Candida albicans Ceramide very long chain fatty acid hydroxylase (SCS7)

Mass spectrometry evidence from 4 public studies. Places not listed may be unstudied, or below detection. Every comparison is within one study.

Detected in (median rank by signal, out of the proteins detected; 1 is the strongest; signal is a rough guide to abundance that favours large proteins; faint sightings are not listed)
- cultured cells: no. 1300 of 3600 (3 studies, 1000 to 1800)
- bone marrow-derived macrophages (Mus musculus with Candida albicans): no. 3300 of 9300 (1 study)

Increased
- Candida albicans SC5314 cells; Spider medium vs YNB minimal medium: 3.5-fold (n=4)